DmRH5 (RNA helicase), Drosophila melanogaster [Q8MZI3]

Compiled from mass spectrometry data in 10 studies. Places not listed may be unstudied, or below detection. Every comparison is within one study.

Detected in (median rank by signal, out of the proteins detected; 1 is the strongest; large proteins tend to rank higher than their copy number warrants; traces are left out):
- testis  #430 of 5700 (1 study)
- S2R+ cells  #1000 of 4200 (1 study)
- prepupa  #1500 of 6900 (1 study)
- head  #1700 of 5300 (3 studies, 940 to 1800)
- larva  #1800 of 5100 (2 studies, 1400 to 2200)
- flight muscle  #1500 of 2200 (1 study)

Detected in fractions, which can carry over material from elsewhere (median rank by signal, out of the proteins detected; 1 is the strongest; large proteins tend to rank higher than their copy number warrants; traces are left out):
- embryo, nuclear matrix  #190 of 1300 (1 study)
- Kc167 cells, nucleus  #1000 of 3600 (1 study)